== Mus musculus NADH dehydrogenase [ubiquinone] 1 alpha subcomplex subunit 1 (Ndufa1) [O35683] ==

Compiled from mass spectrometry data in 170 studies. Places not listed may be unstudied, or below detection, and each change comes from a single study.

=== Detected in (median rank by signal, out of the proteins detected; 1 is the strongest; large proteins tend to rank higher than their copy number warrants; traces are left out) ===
heart; no. 450 of 4600 (18 studies, middle half 270 to 1200)
brown adipose tissue; no. 680 of 6000 (5 studies, 230 to 1500)
dentate gyrus; no. 790 of 4700 (1 study)
stomach; no. 1100 of 8000 (2 studies, 340 to 1900)
heart left ventricle; no. 900 of 4200 (3 studies, 820 to 1500)
cardiomyocytes; no. 600 of 1800 (3 studies, 340 to 1400)
hypothalamus; no. 1200 of 7100 (3 studies, 630 to 1500)
soleus muscle; no. 1100 of 5000 (3 studies, 660 to 1200)
glomerulus; no. 1400 of 7400 (2 studies, 1100 to 1600)
left ventricle; no. 1000 of 3700 (4 studies, 790 to 1800)
right ventricle; no. 1000 of 3600 (2 studies)
skeletal muscle; no. 970 of 3300 (9 studies, middle half 450 to 1400)
tibialis anterior muscle; no. 760 of 1900 (2 studies, 670 to 850)
olfactory bulb; no. 1100 of 3600 (1 study)
kidney; no. 1400 of 5800 (8 studies, middle half 910 to 1900)
gastrocnemius muscle; no. 1100 of 3400 (5 studies, 380 to 1600)
Purkinje cells; no. 1100 of 2600 (1 study)
intestine; no. 1900 of 7800 (2 studies, 1200 to 2500)
left atrium; no. 1600 of 5500 (1 study)
liver; no. 1600 of 5300 (30 studies, middle half 1200 to 2400)
right atrium; no. 1700 of 5500 (1 study)
hippocampal neurons; no. 2000 of 8000 (1 study)
hepatocytes; no. 1300 of 3300 (3 studies, 650 to 3000)
brain; no. 1700 of 5700 (16 studies, middle half 1000 to 2500)
hippocampus; no. 1800 of 6000 (9 studies, middle half 1400 to 2400)
muscle-tendon junction; no. 1400 of 3400 (1 study)
motor cortex; no. 1100 of 2100 (1 study)
sperm; no. 1700 of 4600 (2 studies)
primary neurons; no. 2600 of 9200 (1 study)
spleen; no. 2500 of 8200 (4 studies, 1400 to 3700)
embryonic fibroblasts; no. 2300 of 6900 (6 studies, 1800 to 3100)
hematopoietic progenitor cells; no. 2400 of 6600 (1 study)
subcutaneous adipose tissue; no. 2800 of 8700 (1 study)
dorsal root ganglion; no. 2900 of 8800 (2 studies, 2400 to 3400)
intestinal crypts; no. 2000 of 4100 (1 study)
cortical GFP-negative cells; no. 1800 of 3200 (1 study)
visceral adipose tissue; no. 3000 of 8700 (1 study)
rectus femoris muscle; no. 1700 of 2700 (1 study)
jejunum; no. 2400 of 5400 (3 studies, 2200 to 2700)
neuroblastoma tumor; no. 3000 of 8200 (2 studies, 3000 to 3100)
bone marrow-derived macrophages; no. 2700 of 6300 (3 studies, 2200 to 4000)
small intestine epithelium; no. 2300 of 4200 (2 studies, 2000 to 2600)
thoracic aorta; no. 3200 of 7900 (1 study)
sciatic nerve; no. 3200 of 7100 (2 studies, 2300 to 4000)
tendon; no. 2300 of 3600 (1 study)
CD4+ T cells; no. 3100 of 6600 (2 studies, 2300 to 3900)
Th17 cells; no. 3000 of 6000 (1 study)
pancreatic islets; no. 3600 of 8500 (2 studies, 2300 to 4900)
T cells; no. 3100 of 6100 (1 study)
oocytes; no. 2800 of 4700 (2 studies, 1800 to 3800)
IMG microglial cells; no. 3800 of 7700 (2 studies, 3200 to 4500)
MII oocytes; no. 3200 of 5200 (2 studies, 2700 to 3700)
thalamus; no. 4200 of 8800 (1 study)
CD8+ T cells; no. 4200 of 7100 (3 studies, 1700 to 4300)
posterior presomitic mesoderm; no. 5400 of 7800 (1 study)

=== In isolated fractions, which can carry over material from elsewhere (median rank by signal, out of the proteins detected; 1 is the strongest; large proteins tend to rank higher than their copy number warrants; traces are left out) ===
heart, mitochondria; no. 150 of 1300 (5 studies, 110 to 360)
heart, membranes; no. 470 of 3800 (2 studies, 130 to 810)
hippocampus, synaptosomes; no. 890 of 8100 (1 study)
cerebral cortex, synaptosomes; no. 1000 of 8100 (1 study)
inferior colliculus, synaptosome-enriched P2 fraction; no. 870 of 4700 (1 study)
liver, membranes; no. 980 of 3500 (1 study)
bone marrow, membranes; no. 1800 of 8500 (1 study)

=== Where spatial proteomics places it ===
mitochondrion; liver

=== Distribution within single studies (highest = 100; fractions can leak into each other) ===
dorsal spinal cord 100, sciatic nerve 13, dorsal root ganglion 13, paw skin 5
fractions of 4T1 cells: blebbisomes 100, 2800 g pellet 85, motile vesicles 59, large extracellular vesicles 20

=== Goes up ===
4 weeks vs 1 week of age — brain of C57BL/6J mice — 4-fold (n=9)
12 weeks high-fat diet vs chow diet, in wild type — brown adipose tissue of mice — 2.1-fold (n=4)
CYLD-deficient vs wild-type, day 3 of reprogramming — mouse embryonic fibroblasts and early iPSC colonies during reprogramming with Yamanaka factors — 3-fold (n=3)
CYLD-deficient vs wild-type, day 4 of reprogramming — mouse embryonic fibroblasts and early iPSC colonies during reprogramming with Yamanaka factors — 1.8-fold (n=3)
4 weeks vs 1 week of age — kidney of C57BL/6J mice — 3.1-fold (n=10)
cold (5 °C) vs thermoneutral (30 °C), 3 weeks — subcutaneous white adipose tissue of male C57BL/6J mice — 3.3-fold (n=5)

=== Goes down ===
activated vs naive — primary B cells from mouse lymph nodes — quantified only in Naive (n=3)
anti-CD40 (40 h) vs naive — B cells purified from lymph nodes of adult C57BL/6 mice — 1.7-fold (n=3)
anti-CD40 + IL-4 (40 h) vs naive — B cells purified from lymph nodes of adult C57BL/6 mice — 3.1-fold (n=3)
anti-IgM (40 h) vs naive — B cells purified from lymph nodes of adult C57BL/6 mice — 1.7-fold (n=3)
anti-IgM + anti-CD40 (40 h) vs naive — B cells purified from lymph nodes of adult C57BL/6 mice — 2.2-fold (n=3); this study has 2 more such comparisons
Lamp2a knockout vs wild type — cortex and hippocampus of mouse brain — 1.7-fold (n=3)
germline Ucp1 knockout vs wild type — brown adipose tissue of adult mice — 1.9-fold (n=8)
day 3 vs day 0 of reprogramming, wild-type — mouse embryonic fibroblasts and early iPSC colonies during reprogramming with Yamanaka factors — 2.3-fold (n=3)
Ssbp1 knockout vs control — ultrapure mitochondria isolated from hearts of 11-week-old mice — 5.6-fold (n=5)
Ssbp1 knockout vs control — ultrapure mitochondria isolated from hearts of 17-week-old mice — 18-fold (n=5)
heterozygous Chchd10 mutant knock-in vs wild type — heart tissue of mice — 2.4-fold (n=4)
Polrmt knockout vs control — Percoll-purified mitochondria from hearts of mice — 4.2-fold (n=9)
Mterf4 knockout vs control — Percoll-purified mitochondria from hearts of mice — quantified only in Mterf4 control (n=4)
Lrpprc knockout vs control — Percoll-purified mitochondria from hearts of mice — 2.6-fold (n=3)
Lrpprc knockout vs control at 7 weeks of age — Percoll-purified mitochondria from hearts of mice — 2.2-fold (n=4)
LPS (24 h) vs untreated, in wild type cells — immortalized adult-derived mouse microglial (IMG) cells — 1.5-fold (n=3)
LPS (24 h) vs untreated, in Kdm5b knockout cells — immortalized adult-derived mouse microglial (IMG) cells — 2-fold (n=3)
IMT vs vehicle, both on a chow diet — liver tissue of adult male C57BL/6N mice on a chow diet — 5.2-fold (n=3)
IMT vs vehicle, both on a high-fat diet — liver tissue of adult male C57BL/6N mice on a high-fat diet — 5.3-fold (n=3)
IMT vs vehicle, both on a chow diet — ultrapure mitochondria isolated from liver of adult male C57BL/6N mice on a chow diet — 4.7-fold (n=3)
IMT vs vehicle, both on a high-fat diet — ultrapure mitochondria isolated from liver of adult male C57BL/6N mice on a high-fat diet — 5.6-fold (n=3)
Neisseria OMVs (50 µg/mL, 24 h) vs PBS — mouse macrophages in culture — 2.2-fold (n=3)
Ndufs4 knockout vs non-targeting control — allograft tumors of mouse melanoma cells grown in C57BL/6 mice — 1.4-fold (n=4)
Pkp2 conditional knockout vs control — right ventricle of mice — 1.7-fold (n=5)

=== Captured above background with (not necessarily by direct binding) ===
astrocyte TurboID endfoot pull-down vs tdTomato control pull-down, both PBS-injected — streptavidin pull-downs of biotinylated proteins from isolated cortical blood vessels of adult mice with astrocyte-specific AAV expression — quantified only in TurboID PBS (n=3)

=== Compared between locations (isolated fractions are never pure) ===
MoVes vs large EVs — extracellular vesicles from mouse 4T1 breast cancer cells — 2.6-fold higher (n=3)
MDVs vs parental mitochondria, PINK1 wild-type — Mus musculus brain — 4.8-fold higher (n=3)
brain capillary fraction vs whole brain lysate — Mus musculus — 1.8-fold higher (n=4)
dorsal spinal cord vs dorsal root ganglia — Mus musculus — 7.9-fold higher (n=6)
heart vs skeletal muscle mitochondria, fed — Mus musculus mitochondria — 1.5-fold higher (n=5)
nucleus vs cytosol — mouse neural stem cells — 1.9-fold higher (n=4)
right atrium vs right ventricle — heart tissue of mice — 2.4-fold lower (n=3)
tendon vs muscle-tendon junction — soleus muscle of mice, dissected into parts — 2-fold lower (n=4)